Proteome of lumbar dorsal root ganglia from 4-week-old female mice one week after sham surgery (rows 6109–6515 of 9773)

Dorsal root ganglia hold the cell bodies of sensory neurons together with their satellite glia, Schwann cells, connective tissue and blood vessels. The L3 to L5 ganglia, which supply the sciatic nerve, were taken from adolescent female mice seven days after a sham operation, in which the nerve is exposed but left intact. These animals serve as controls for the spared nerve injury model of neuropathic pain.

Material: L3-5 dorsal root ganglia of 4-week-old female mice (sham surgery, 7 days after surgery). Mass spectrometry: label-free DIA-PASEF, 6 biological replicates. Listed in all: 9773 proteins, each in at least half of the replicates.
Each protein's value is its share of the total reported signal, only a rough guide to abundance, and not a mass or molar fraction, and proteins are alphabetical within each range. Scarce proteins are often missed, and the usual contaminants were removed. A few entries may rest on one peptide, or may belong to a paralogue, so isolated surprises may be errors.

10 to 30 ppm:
Acacb
Acap1/Acap2
Acss3
Actl6b
Adgre5
Adgrf5
Adipoq
Aifm2
Alg11
Alg12
Alg9
Alkbh6
Ambra1
Amer2
Anapc7
Ankrd28
Antkmt
Antxr1
Aox3/Aox4/Xdh
Ap5z1
Apob
Aqp4
Arhgap22
Arhgap23
Arhgef18
Arhgef25
Armh4
Ascc2
Atg12
Atg2a
Atm
Atp11c
Atp8b2
Atp9b
Atxn3
Bccip
Bcl9
Bclaf3
Bfar
Bin3
Bloc1s2
Bloc1s5
Bmpr2
Brd2
Bysl
C4bpa
C5
C8b
Cachd1
Cacna1a
Cacnb1/Cacnb2/Cacnb3/…
Cadps2
Camk4
Caprin2
Casp1
Casp7
Casp9
Ccdc102a
Ccnt2
Cd14
Cd74
Cdh15
Cep135
Chchd7
Cib1
Cilp2
Clec3b
Cln5
Col8a1
Coprs
Cpeb1
Cpn2
Cpne8
Csdc2
Csf1r
Csnk1e
Csnk1g3
Cwc22
Cwf19l1
Cyp1b1
Dapk2
Dcp1a
Ddx24
Ddx56
Dennd6a
Dhh
Dhrs11
Dhx32
Disp2
Dkk3
Dlg4
Dmap1
Dnaaf5
Dnajc1
Dnajc14
Dnajc21
Dnlz
Dolpp1
Dph5
Dvl3
Ears2
Ebna1bp2
Eeig1
Efnb2
Eif2d
Elp6
Emc9
Entpd6
Epb41l4a
Epg5
Ephb2
Eps8
Exosc2
Exosc5
Exosc7
Fam131b
Fam171a2
Fam174a
Fam185a
Fam3a
Fbxl15
Fbxl4
Fbxo30
Fbxo45
Fem1b
Fez2
Fhod1
Fig4
Fn3k
Foxj3
Foxk1
Frrs1l
Gas2
Gas2l3
GaskbB
Gigyf1
Gng5
Gnl3
Gnl3l
Golm1
Gorab
Gpank1
Gpatch8
Gpr180
Grk5
Gsdmc3
Gtf2a2
Gtf2e1
Gtf2h4
Heatr5a
Hipk2
Hps1
Hs6st2
Hsbp1
Hspb6
Hspbap1
Hunk
Idua
Ifi35
Ifitm2
Ift122
Ighmbp2
Igsf3
Iigp1
Imp3
Inppl1
Ints5
Ints9
Iqsec2
Itfg2
Kat7
Kbtbd3
Kcnb2
Kcnd1
Kctd9
Kif19
Kit
Klhl1
Klhl13/Klhl9
Klhl26
Kmt2a
Ksr1
L2hgdh
Lancl3
Lca5
Lims2
Lmbr1
Lrp11
Lrrc4b
Lrrtm1
Mad2l1
Map3k6
Map4k2
Mapk8ip2
Mavs
Meak7
Med30
Megf9
Mettl17
Mettl3
Mfge8
Mfsd11
Mfsd2a
Mgat5
Mib2
Micu2
Mif4gd
Mknk1
Mon1a
Morf4l2
Mpp7
Mppe1
Mrgpre
Mrps17
Msi1
mt-Nd3
Mthfr
Mtmr10
Mtmr3
Mtrfr
Myh4
Myl1
N4bp2l2
Naa38
Nab2
Nadk
Nbn
Ndel1
Nemp1
Nmd3
Nme7
Nol6
Nostrin
Nrn1
Nrxn1
Nup188
Obsl1
Osbpl11
Oxnad1
Pard6a/Pard6b/Pard6g
Parg
Patl1
Pawr
Pbx3
Pbxip1
Pdcd2
Pdcd2l
Pde2a
Pde4d
Pdzd11
Phc2
Phip
Phospho2
Pik3cd
Pld4
Plekha1
Plscr1
Plscr2
Plxna4
Pold1
Polk
Polr2k
Polr3b
Pomgnt1
Pop7
Ppm1j
Ppp3cc
Pptc7
Prmt2
Prmt7
Prmt8
Proc
Prom1
Prpf39
Prr14
Prss28/Prss48/Tpsb2
Psmg2
Pxk
Qpctl
Qprt
Rab11fip2
Rab13
Rabl2
Rassf5
Rbm7
Rc3h1
Rc3h2
Rell1
Rexo4
Rhof
Rilpl1
Rit1
Rmnd5a
Rnase4
Rnf2
Rngtt
Rpp25l
Rpp40
Rrm1
Sanbr
Scn3b
Sdc4
Sdhaf1
Selenoh
Selenop
Sema3b
Senp7
Senp8
Sfrp1
Sfxn4
Shank3
Shprh
Sipa1l3
Slc24a2
Slc25a15
Slc25a29
Slc25a44
Slc30a6
Slc35b4
Slc36a2
Slc36a4
Slc49a4
Slc6a1
Slc9a7
Slco2a1
Smarcd3
Smim20
Smn1
Smtnl2
Snx19
Sp100
Spata5
Spg11
Spire2
Spock1
St18
Stard3
Stard5
Stk4
Stoml1
Syngr2
Syt4
Syt5
Taok3
Tcaf2
Tdg
Tep1
Terf2ip
Tgfbr2
Thtpa
Timm10b
Timm21
Tm2d2
Tm6sf1
Tmbim6
Tmem176b
Tmem222
Tmem223
Tmem256
Tmem260
Tmem53
Tmem62
Tmem68
Tnfaip8
Tnik
Top3a/Top3b
Tppp
Tpst1
Tradd
Trappc14
Trim67
Trip4
Trip6
Trmt2a
Trmu
Trub1
Ttc17
Tubgcp5
Ube2d2b
Ulk3
Unc93b1
Upp1
Usp30
Usp54
Utp15
Utp20
Vgf
Vit
Vrk3
Wbp4
Wdr4
Wdr70
Xrcc1
Zc3h4
Zcchc17
Zcchc8
Zdhhc8
Zfand1
Zfp36l2
Zfp37
Zfyve16
Zmym3
Znf280d
Znf598
Znf672
Znf706
Znf800